## Caenorhabditis elegans Tetratricopeptide SHNi-TPR domain-containing protein (nasp-2) [O17687]

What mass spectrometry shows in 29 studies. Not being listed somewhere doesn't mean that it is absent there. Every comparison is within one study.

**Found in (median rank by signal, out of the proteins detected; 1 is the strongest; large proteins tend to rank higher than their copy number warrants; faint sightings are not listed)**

• embryo: #35 of 1900 (1 study)
• whole animal: #310 of 4300 (5 studies, 89 to 1500)
• whole organism: #300 of 3800 (7 studies, 74 to 460)
• young adult: #450 of 5200 (2 studies, 240 to 660)
• whole body: #440 of 3300 (8 studies, middle half 330 to 780)
• germline: #250 of 720 (1 study)
• whole worm: #370 of 1400 (1 study)
• gonad: #520 of 2500 (1 study)
• adult worm: #1200 of 1900 (1 study)
• larva: #2200 of 3300 (1 study)

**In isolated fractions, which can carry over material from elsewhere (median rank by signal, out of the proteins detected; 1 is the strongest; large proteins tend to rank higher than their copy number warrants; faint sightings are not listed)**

• whole animal, polysomes: #500 of 2900 (1 study)
• whole-animal lysate, soluble fraction: #650 of 4000 (1 study)

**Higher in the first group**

• insoluble protein aggregates from Caenorhabditis elegans | day 6 vs day 0, wild type | 2.6x (n=3)
• whole Caenorhabditis elegans worms | ufd-3 mutant vs wild type | 1.6x (n=3)
• whole adult C. elegans worms | day 5 vs day 1 of adulthood, wild type | 4.1x (n=4)
• whole adult C. elegans worms | day 15 vs day 1 of adulthood, wild type | 2.2x (n=4)
• whole 4-day-old adult Caenorhabditis elegans EG1285 unc-47p::GFP GABAergic reporter worms | 200 µg/mL silica nanoparticles vs water mock control | 1.8x (n=6)
• 1-day-old adult Caenorhabditis elegans wild-type worms | cisplatin (300 ug/ml, 6 h) vs untreated | 2.5x (n=4)

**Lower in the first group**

• whole adult Caenorhabditis elegans worms fed E. coli HT115 | tif-1A RNAi vs control RNAi at adult day 12 | 1.5x (n=5)
• whole wild-type Caenorhabditis elegans worms grown on E. coli | metformin (100 mM) vs untreated, in wild-type worms | 2.1x (n=3)

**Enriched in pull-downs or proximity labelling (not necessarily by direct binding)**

• antiserum co-immunoprecipitations from lysate of mixed-stage Caenorhabditis elegans worms | Sip1 pull-down vs pre-immune serum control, at 37 °C | 7.1x (n=3)
• antiserum co-immunoprecipitations from lysate of mixed-stage Caenorhabditis elegans worms | Hsp16.2 pull-down vs pre-immune serum control, at 37 °C | 3.5x (n=3)

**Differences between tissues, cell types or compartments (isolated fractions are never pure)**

• Caenorhabditis elegans | gonad vs intestine, tissue pooled from five worms | 7.6x higher (n=4)

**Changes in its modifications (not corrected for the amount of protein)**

• K133 ubiquitination (diGly remnant on lysine) (O17687): whole day-5 adult Caenorhabditis elegans worms | rpn-6 RNAi vs empty-vector RNAi | 3.3x lower (n=3)
• K552 ubiquitination (diGly remnant on lysine) (O17687): whole day-5 adult Caenorhabditis elegans worms | rpn-6 RNAi vs empty-vector RNAi | 3.5x higher (n=3)